## Mef2d (Myocyte-specific enhancer factor 2D) in Mus musculus

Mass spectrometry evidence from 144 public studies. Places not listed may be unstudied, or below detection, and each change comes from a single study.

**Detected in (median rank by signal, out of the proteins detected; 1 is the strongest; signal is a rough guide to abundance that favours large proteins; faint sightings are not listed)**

  forebrain excitatory neurons; rank 950 of 4700 (1 study)
  rod photoreceptors; rank 660 of 1100 (1 study)
  cortex; rank 1700 of 6700 (1 study)
  cone photoreceptors; rank 740 of 1100 (1 study)
  retina; rank 1700 of 4500 (10 studies, middle half 1400 to 1800)
  MIN6 cells; rank 2400 of 8300 (1 study)
  ovary; rank 2400 of 7900 (1 study)
  bone marrow pro/pre-B cells; rank 1700 of 4200 (1 study)
  neural retina; rank 2100 of 6200 (2 studies, 1400 to 2900)
  spinal cord macrophages; rank 2600 of 8400 (1 study)
  dentate gyrus granule cell layer; rank 1900 of 3700 (1 study)
  dentate gyrus; rank 2000 of 3800 (2 studies, 1600 to 2400)
  peritoneal macrophages; rank 2600 of 6800 (1 study)
  marginal zone B cells; rank 2200 of 4900 (1 study)
  splenic marginal zone B cells; rank 2300 of 4900 (1 study)
  IMG microglial cells; rank 2900 of 8100 (1 study)
  thymus; rank 2900 of 7800 (3 studies, 2100 to 3800)
  MutuDC cells; rank 2800 of 6400 (1 study)
  activated splenocytes; rank 2500 of 5000 (1 study)
  cardiac outflow tract; rank 2800 of 6200 (1 study)
  spleen B cells; rank 2900 of 5900 (2 studies, 2700 to 3100)
  cerebellum; rank 3100 of 6600 (5 studies, 1400 to 3800)
  peritoneal exudate cells; rank 2700 of 4700 (1 study)
  striatum; rank 3100 of 6500 (5 studies, 2600 to 5800)
  heart; rank 3000 of 5900 (5 studies, 2100 to 4200)
  microglia; rank 3400 of 7000 (5 studies, 2200 to 4800)
  RAW264.7 cells; rank 2900 of 5100 (2 studies, 2700 to 3100)
  activated B cells; rank 3600 of 7800 (2 studies, 3500 to 3700)
  AML cells; rank 3100 of 5600 (1 study)
  hippocampus; rank 3500 of 6700 (9 studies, middle half 3400 to 4600)
  cerebral cortex; rank 3700 of 7000 (5 studies, 3200 to 4800)
  intestinal crypts; rank 2800 of 4100 (1 study)
  bone marrow monocytes; rank 2900 of 4200 (1 study)
  hematopoietic progenitor cells; rank 3700 of 6600 (1 study)
  CD8+ T cells; rank 3800 of 6700 (7 studies, 3500 to 4500)
  T cells; rank 3900 of 6800 (2 studies, 3800 to 3900)
  midbrain; rank 3400 of 5100 (1 study)
  mast cells; rank 3800 of 6600 (1 study)
  CD4+ T cells; rank 4000 of 7100 (5 studies, 3700 to 4300)
  cytotoxic T cells; rank 3900 of 6800 (3 studies, 3800 to 4100)
  brain; rank 4100 of 7400 (9 studies, middle half 3800 to 4500)
  embryonic fibroblasts; rank 4000 of 6900 (5 studies, 3800 to 5700)
  cultured microglia; rank 4000 of 7000 (1 study)
  bone marrow inflammatory monocytes; rank 4000 of 6700 (1 study)
  glomerulus; rank 4200 of 7400 (2 studies, 3300 to 5200)
  embryonic stem cells; rank 4100 of 6900 (2 studies, 3800 to 4400)
  neuroblastoma tumor; rank 4500 of 8200 (2 studies, 4200 to 4800)
  lung fibroblasts; rank 4200 of 7100 (1 study)
  Th2 cells; rank 4300 of 7200 (1 study)
  glomeruli; rank 5100 of 9700 (1 study)
  γδT17 cells; rank 4100 of 6100 (1 study)
  spleen; rank 4800 of 8300 (5 studies, 4100 to 5000)
  skeletal muscle; rank 4600 of 7500 (2 studies, 4200 to 5100)
  spermatocytes; rank 4600 of 7000 (1 study)
  cortical neurons; rank 4800 of 7700 (2 studies, 4600 to 5000)
  lung; rank 5100 of 8400 (3 studies, 3700 to 5400)
  blood progenitor cells; rank 5100 of 8300 (1 study)
  B cells; rank 4600 of 6800 (2 studies, 4000 to 5200)
  NIH-3T3 cells; rank 4700 of 6800 (1 study)
  Hepa 1-6 cells; rank 5300 of 7800 (1 study)
  BV-2 cells; rank 5400 of 8100 (1 study)
  primary neurons; rank 5800 of 9200 (1 study)
  testis; rank 6200 of 9600 (2 studies, 5700 to 6600)
  thalamus; rank 5900 of 8800 (1 study)

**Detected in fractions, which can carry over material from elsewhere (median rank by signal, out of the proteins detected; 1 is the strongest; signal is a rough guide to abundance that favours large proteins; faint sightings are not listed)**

  cerebral cortex, cytosol; rank 2100 of 8200 (1 study)
  hippocampus, cytosol; rank 2100 of 7800 (1 study)

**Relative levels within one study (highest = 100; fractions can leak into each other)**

  microglia 100, cultured microglia 54, BV-2 cells 26
  olfactory bulb 100, frontal cortex 99, cerebellum 99, hippocampus 89, down to tectum 43

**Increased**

  activated vs naive, in primary B cells from mouse lymph nodes: 2.1-fold (n=3)
  mTOR inhibitor (5 days) vs normal E4.5, in single pre-implantation mouse embryos: 1.8-fold (n=4)
  cold (5 °C) vs thermoneutral (30 °C), 3 weeks, in liver of male C57BL/6J mice: 1.6-fold (n=8)
  4 weeks vs 1 week of age, in spleen of C57BL/6J mice: 1.8-fold (n=10)

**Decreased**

  anti-IgM (40 h) vs naive, in B cells purified from lymph nodes of adult C57BL/6 mice: 1.7-fold (n=3)
  methyl beta-cyclodextrin (6 h) vs vehicle, in membrane fraction of bone marrow cells from INR leukemic mice cultured ex vivo: 1.9-fold (n=3)
  methyl beta-cyclodextrin (24 h) vs vehicle, in membrane fraction of bone marrow cells from INR leukemic mice cultured ex vivo: 1.5-fold (n=3)
  Compound 27 Elovl1 inhibitor (5 days) vs vehicle, in cytoplasmic fraction of bone marrow cells from INR leukemic mice co-cultured with bone marrow endothelial cells: 1.7-fold (n=3)
  CD3/CD28 activation for 48 h vs non-stimulated, empty vector, in primary CD4+ T cells from mice transduced with an empty vector: 2-fold (n=4)
  NMDA-induced chemical LTD vs untreated, in primary cortical neurons cultured from E16.5 C57BL/6 mouse embryos: 1.7-fold (n=4)
  72 h vs 0 h, in mouse embryonic stem cell-derived gastruloids: quantified only in 0 h (n=3)
  96 h vs 0 h, in mouse embryonic stem cell-derived gastruloids: quantified only in 0 h (n=3)
  120 h vs 0 h, in mouse embryonic stem cell-derived gastruloids: quantified only in 0 h (n=3)
  6-AN/Cys@ZIF-8 (24 h) vs untreated, in mouse Hepa1-6 hepatoma cells: 1.5-fold (n=4)
  Slc6a6 (TauT) knockout vs wild type, in Lin-negative leukemia stem cells sorted from spleens of leukemic mice: 1.7-fold (n=5)
  high-fat diet vs normal chow diet, in liver of mice: 1.6-fold (n=8)
  IL-4 and IL-33 vs untreated, in cultured primary mouse mast cells: 1.7-fold (n=4)
  IgE, IL-4 and IL-33 vs untreated, in cultured primary mouse mast cells: 2.1-fold (n=4)
  osmotic stress (sucrose 450 mosm/L, 24 h) vs control medium, both mock transfected, in mouse embryonic fibroblast (MEF) cells: 2.9-fold (n=5)
  osmotic stress (sucrose 450 mosm/L, 24 h) vs control medium, both Bpgm knockdown, in mouse embryonic fibroblast (MEF) cells: 2.7-fold (n=5)
  LPS vs untreated, in ROSA control knockout cells, in RAW264.7-Dox-Cas9 mouse macrophage cells with Cas9 induced by doxycycline: 2-fold (n=3)
  zygotene vs leptotene spermatocytes, in sorted male germ cells from mouse testis: 2.2-fold (n=3)

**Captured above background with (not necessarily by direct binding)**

  MECP2 BioID pull-down vs luciferase BioID control, in BioID streptavidin pull-downs from cultured mouse cortical neurons: 2.6-fold (n=3)
  BirA*-LSD1 pull-down vs BirA*-NLS, retinoic acid for 66 h, in streptavidin pull-downs from mouse embryonic stem cells stably expressing BirA* fusion proteins: 2.8-fold (n=4)
  biotin-labelled p300 proximity pull-down vs no-biotin control, in streptavidin pull-downs from mouse embryonic stem cells expressing a p300 proximity-labelling fusion: quantified only in Plus biotin (n=6)

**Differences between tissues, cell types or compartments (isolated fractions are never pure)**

  dentate gyrus granule cells vs CA pyramidal cells, in Mus musculus: 2.9-fold higher (n=2)
  sorted mast cells vs total peritoneal exudate cells, in Mus musculus: 2.9-fold lower (n=6)
  pDC vs cDC1, in Mus musculus: 2.1-fold higher (n=4)
  pDC vs cDC2, in Mus musculus: 2.1-fold higher (n=4)
  outer nuclear layer vs photoreceptor segments, in control mice, in Mus musculus: 5.3-fold higher (n=6)
  thymus vs spleen, in Mus musculus: 1.6-fold higher (n=3)

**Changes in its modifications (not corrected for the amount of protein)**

  S121 phosphorylation (Q63943): insulin (100 nM, 10 min) vs no insulin, in control cells, in mouse 3T3-L1 adipocytes differentiated in culture: quantified only in control insulin (n=6)
  S121 phosphorylation (Q63943): antimycin A vs untreated, both insulin-stimulated, in mouse 3T3-L1 adipocytes differentiated in culture: 1.8-fold lower (n=4)
  S121 phosphorylation (Q63943): compound 258 (2 h) vs vehicle (2 h), in muscle bundles of mice: 2.1-fold higher (n=5)
  S121 phosphorylation (Q63943): compound 258 (30 min) vs vehicle (30 min), in muscle bundles of mice: 2.1-fold higher (n=5)
  S180 phosphorylation (Q63943): insulin (100 nM, 10 min) vs no insulin, in TNF-treated cells, in mouse 3T3-L1 adipocytes differentiated in culture: 1.7-fold lower (n=4)
  S180 phosphorylation (Q63943): TNF vs untreated, both insulin-stimulated, in mouse 3T3-L1 adipocytes differentiated in culture: 1.9-fold lower (n=4)
  S180 phosphorylation (Q63943): JAK2 V617F vs wild-type JAK2, both untreated, in mouse Ba/F3 pro-B cells expressing JAK2: 1.9-fold lower (n=4)
  S192 phosphorylation (Q63943): chronic insulin vs untreated, both insulin-stimulated, in mouse 3T3-L1 adipocytes differentiated in culture: 2.2-fold higher (n=4)
  S192 phosphorylation (Q63943): dexamethasone vs untreated, both insulin-stimulated, in mouse 3T3-L1 adipocytes differentiated in culture: 2.4-fold higher (n=4)
  S192 phosphorylation (Q63943): dexamethasone vs untreated, both unstimulated, in mouse 3T3-L1 adipocytes differentiated in culture: 1.8-fold higher (n=4)
  S231 phosphorylation (Q63943): chronic insulin vs untreated, both insulin-stimulated, in mouse 3T3-L1 adipocytes differentiated in culture: 1.9-fold higher (n=4)
  S231 phosphorylation (Q63943): TNF vs untreated, both insulin-stimulated, in mouse 3T3-L1 adipocytes differentiated in culture: 1.6-fold lower (n=4)
  S231 phosphorylation (Q63943): HBSS starvation (1 h) vs fed DMEM, in ULK1-re-expressing cells, in ULK1/ULK2 double knockout mouse embryonic fibroblasts: 2.4-fold higher (n=5)
  S231 phosphorylation (Q63943): high KCl (56 mM, 5 min) vs low KCl (5.6 mM, 5 min), in cultured hippocampal neurons from mouse embryos (DIV21): 2.6-fold lower (n=4)
  S251 phosphorylation (Q63943): chronic insulin vs untreated, both insulin-stimulated, in mouse 3T3-L1 adipocytes differentiated in culture: 1.6-fold higher (n=4)
  S251 phosphorylation (Q63943): JAK2 V617F vs wild-type JAK2, both untreated, in mouse Ba/F3 pro-B cells expressing JAK2: 2-fold lower (n=4)
  S251 phosphorylation (Q63943): EPO vs untreated, wild-type JAK2, in mouse Ba/F3 pro-B cells expressing JAK2: 1.8-fold lower (n=4)
  S251 phosphorylation (Q63943): ruxolitinib and EPO vs EPO alone, wild-type JAK2, in mouse Ba/F3 pro-B cells expressing JAK2: 2.3-fold higher (n=4)
  S251 phosphorylation (Q63943): HBSS starvation (1 h) vs fed DMEM, in ULK1-re-expressing cells, in ULK1/ULK2 double knockout mouse embryonic fibroblasts: 1.6-fold higher (n=5)
  S251 phosphorylation (Q63943): day 3 vs day 1 after plating, Erk1 R84H, in mouse NIH3T3 cell clones stably expressing human Erk1: 2-fold lower (n=3)
  S465 phosphorylation (Q63943): 32 °C vs 37 °C, both in 350 mOsm/l medium, in quiescent primary lung fibroblasts from mice, grown to confluence in culture: 1.5-fold higher (n=2)
  S98 phosphorylation (Q63943): pilocarpine-induced status epilepticus vs mock treatment, both 4 h after, diazepam given to both, in hippocampus of adult male C57BL/6N mice: 1.3-fold lower (n=4)
  S98 phosphorylation (Q63943): 32 °C vs 37 °C, both in 350 mOsm/l medium, in quiescent primary lung fibroblasts from mice, grown to confluence in culture: 1.5-fold higher (n=2)
  T286 phosphorylation (Q63943): high KCl (56 mM, 5 min) vs low KCl (5.6 mM, 5 min), in cultured hippocampal neurons from mouse embryos (DIV21): 1.9-fold higher (n=4)